**Polar metabolites in an isogenic human multiple myeloma cell line with low NSD2 expression carrying control shRNA**

Polar metabolites were extracted from cultured human multiple myeloma cells engineered to express low levels of NSD2 and measured by HILIC LC-MS. NSD2 is a histone H3 lysine 36 methyltransferase whose overexpression, caused by the t(4;14) translocation, promotes an oncogenic transcriptional program in myeloma. These cells carry a control shRNA.

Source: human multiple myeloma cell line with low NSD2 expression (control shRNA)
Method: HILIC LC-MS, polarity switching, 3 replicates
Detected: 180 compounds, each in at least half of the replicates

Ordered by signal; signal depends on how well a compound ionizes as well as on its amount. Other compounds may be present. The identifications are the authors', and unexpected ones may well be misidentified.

| rank | name | seen in |
| --- | --- | --- |
| 1 | Spermine | 3/3 |
| 2 | Phosphocholine | 3/3 |
| 3 | Lactic acid | 3/3 |
| 4 | Proline | 3/3 |
| 5 | Creatine | 3/3 |
| 6 | Glutamic acid | 3/3 |
| 7 | Choline | 3/3 |
| 8 | Leucine or Isoleucine or Norleucine | 3/3 |
| 9 | Carnitine | 3/3 |
| 10 | Taurine | 3/3 |
| 11 | Pyroglutamic acid | 3/3 |
| 12 | Spermidine | 3/3 |
| 13 | Betaine | 3/3 |
| 14 | Alanine | 3/3 |
| 15 | Hydroxy-1-pyrroline-5-carboxylic acid | 3/3 |
| 16 | AMP or dGMP | 3/3 |
| 17 | Arginine | 3/3 |
| 18 | Histidine | 3/3 |
| 19 | Succinic acid | 3/3 |
| 20 | Galactonic acid or Gluconic acid | 3/3 |
| 21 | beta-Alanine | 3/3 |
| 22 | 3-Hydroxypropanoic acid | 3/3 |
| 23 | Glutathione | 3/3 |
| 24 | Hydroxyproline or 5-Aminolevulinic acid | 3/3 |
| 25 | Deoxycarnitine | 3/3 |
| 26 | Glutamine | 3/3 |
| 27 | Phenylalanine | 3/3 |
| 28 | CAR 2:0 | 3/3 |
| 29 | Aspartic acid | 3/3 |
| 30 | Glycine | 3/3 |
| 31 | Nicotinamide | 3/3 |
| 32 | ADP or dGDP | 3/3 |
| 33 | Malic acid | 3/3 |
| 34 | Asparagine | 3/3 |
| 35 | Hypoxanthine | 3/3 |
| 36 | Pyruvic acid | 3/3 |
| 37 | Tyrosine | 3/3 |
| 38 | Methionine | 3/3 |
| 39 | N-Acetylserine or O-Acetylserine | 3/3 |
| 40 | Citraconic acid | 3/3 |
| 41 | Homoserine or Threonine or Allothreonine | 3/3 |
| 42 | Cysteine | 3/3 |
| 43 | Pantothenic acid | 3/3 |
| 44 | Fumaric acid | 3/3 |
| 45 | 2-Hydroxyglutaric acid | 3/3 |
| 46 | NAD+ | 3/3 |
| 47 | Norepinephrine or Pyridoxine | 3/3 |
| 48 | Creatinine | 3/3 |
| 49 | Valine or Norvaline | 3/3 |
| 50 | CMP | 3/3 |
| 51 | UMP | 3/3 |
| 52 | UDP-N-acetylgalactosamine or UDP-N-acetylglucosamine | 3/3 |
| 53 | GABA | 3/3 |
| 54 | 2-Oxoglutaric acid | 3/3 |
| 55 | ATP or dGTP | 3/3 |
| 56 | gamma-Glutamylcysteine | 3/3 |
| 57 | 6-Aminohexanoic acid | 3/3 |
| 58 | Malonic acid | 3/3 |
| 59 | N-Acetyl-beta-alanine or N-Acetylalanine | 3/3 |
| 60 | GMP | 3/3 |
| 61 | Citric acid or Isocitric acid | 3/3 |
| 62 | Tryptophan | 3/3 |
| 63 | IMP | 3/3 |
| 64 | Dimethylglycine | 3/3 |
| 65 | Orotic acid | 3/3 |
| 66 | Serine | 3/3 |
| 67 | CDP-choline | 3/3 |
| 68 | Cystine | 3/3 |
| 69 | 5'-Methylthioadenosine | 3/3 |
| 70 | Thiamine | 3/3 |
| 71 | Guanidine | 3/3 |
| 72 | S-Adenosylmethionine | 3/3 |
| 73 | Lysine | 3/3 |
| 74 | Acetoin | 3/3 |
| 75 | Maleic acid | 3/3 |
| 76 | Mesaconic acid | 3/3 |
| 77 | Adenosine | 3/3 |
| 78 | Adenine | 3/3 |
| 79 | Putrescine | 3/3 |
| 80 | UDP-galactose or UDP-glucose | 3/3 |
| 81 | Glyceric acid | 3/3 |
| 82 | UDP | 3/3 |
| 83 | Aconitic acid | 3/3 |
| 84 | Guanine | 3/3 |
| 85 | Phosphocreatine | 3/3 |
| 86 | CDP | 3/3 |
| 87 | GDP | 3/3 |
| 88 | Allantoin | 3/3 |
| 89 | Xanthine | 3/3 |
| 90 | Cytosine | 3/3 |
| 91 | Citrulline | 3/3 |
| 92 | 2-Ketoisovaleric acid | 3/3 |
| 93 | Pentitol | 3/3 |
| 94 | Methylmalonic acid | 3/3 |
| 95 | Deoxycytidine | 3/3 |
| 96 | 5-Aminopentanoic acid | 3/3 |
| 97 | 1-Phenylethylamine | 3/3 |
| 98 | Pyridoxal | 3/3 |
| 99 | Cystathionine | 3/3 |
| 100 | Galactose or Glucose | 3/3 |
| 101 | Glycerol 2-phosphate or Glycerol 3-phosphate | 3/3 |
| 102 | Citramalic acid | 3/3 |
| 103 | 4-Hydroxybutyric acid | 3/3 |
| 104 | Hydroxyphenyllactic acid or Homovanillic acid | 3/3 |
| 105 | Argininosuccinic acid | 3/3 |
| 106 | Imidazoleacetic acid | 3/3 |
| 107 | Adenylosuccinic acid | 3/3 |
| 108 | dTMP | 3/3 |
| 109 | Dihydroorotic acid | 3/3 |
| 110 | GTP | 3/3 |
| 111 | N-Acetylglutamic acid | 3/3 |
| 112 | Glucuronolactone or Galacturonolactone | 3/3 |
| 113 | Cytidine | 3/3 |
| 114 | Uracil | 3/3 |
| 115 | Butyric acid or Isobutyric acid | 3/3 |
| 116 | Acetylcholine | 3/3 |
| 117 | Hexitol | 3/3 |
| 118 | N1-Acetylspermidine or N8-Acetylspermidine | 2/3 |
| 119 | Phenethylamine | 3/3 |
| 120 | Hexosamine | 3/3 |
| 121 | 5-Methylcytosine | 3/3 |
| 122 | 2-(Formamido)-N1-(5-phosphoribosyl)acetamidine | 3/3 |
| 123 | N-Formylmethionine | 3/3 |
| 124 | Serotonin | 3/3 |
| 125 | CTP | 3/3 |
| 126 | Inosine | 3/3 |
| 127 | S-Adenosylhomocysteine | 3/3 |
| 128 | XMP | 3/3 |
| 129 | 2-Hydroxybutyric acid | 3/3 |
| 130 | Ornithine | 3/3 |
| 131 | UTP | 3/3 |
| 132 | Epinephrine or Normetanephrine | 3/3 |
| 133 | Sarcosine | 3/3 |
| 134 | 3-Methylguanine or 7-Methylguanine | 3/3 |
| 135 | Nicotinamide riboside | 3/3 |
| 136 | Biotin | 3/3 |
| 137 | Uridine | 3/3 |
| 138 | N-Acetylgalactosamine or N-Acetylglucosamine | 3/3 |
| 139 | Hydroxypyruvic acid | 3/3 |
| 140 | Thymine | 3/3 |
| 141 | Fructose or Mannose | 3/3 |
| 142 | Thiamine phosphate | 3/3 |
| 143 | N-Acetylglucosamine 1-phosphate or N-Acetylglucosamine 6-phosphate | 3/3 |
| 144 | N-Carbamoylaspartic acid | 3/3 |
| 145 | N1-Acetylspermine | 3/3 |
| 146 | N-Acetylmannosamine | 3/3 |
| 147 | Fructose 6-phosphate or Glucose 1-phosphate or Glucose 6-phosphate | 3/3 |
| 148 | GDP-fucose | 3/3 |
| 149 | Deoxyguanosine | 3/3 |
| 150 | NG-Monomethyl-L-arginine | 3/3 |
| 151 | Kynurenine | 3/3 |
| 152 | dCMP | 3/3 |
| 153 | N-Acetylaspartic acid | 3/3 |
| 154 | Dehydroascorbic acid | 3/3 |
| 155 | Homocysteine | 3/3 |
| 156 | Glutathione disulfide | 3/3 |
| 157 | Fructose 1-phosphate | 3/3 |
| 158 | Guanosine | 3/3 |
| 159 | Glyceraldehyde 3-phosphate or Dihydroxyacetone phosphate | 3/3 |
| 160 | Hexosamine phosphate | 3/3 |
| 161 | Guanidoacetic acid | 3/3 |
| 162 | CoA | 3/3 |
| 163 | 3-Phosphohydroxypyruvic acid | 3/3 |
| 164 | Carnosine | 3/3 |
| 165 | Uric acid | 3/3 |
| 166 | 6-Phosphogluconic acid | 3/3 |
| 167 | FAD | 2/3 |
| 168 | Thiamine diphosphate | 3/3 |
| 169 | Sedoheptulose 7-phosphate | 3/3 |
| 170 | 3-Ureidopropionic acid | 3/3 |
| 171 | Cysteic acid | 3/3 |
| 172 | Pentose phosphate | 3/3 |
| 173 | Deoxyadenosine | 3/3 |
| 174 | Pseudouridine | 3/3 |
| 175 | O-Succinyl-L-homoserine | 3/3 |
| 176 | cAMP | 3/3 |
| 177 | Fructose bisphosphate | 3/3 |
| 178 | 2-Phosphoglyceric acid or 3-Phosphoglyceric acid | 3/3 |
| 179 | Deoxyinosine | 2/3 |
| 180 | Thymidine | 3/3 |

Spermine, phosphocholine, lactate, proline and creatine lead the list. The creatine precursor guanidinoacetate sits near the bottom of the list.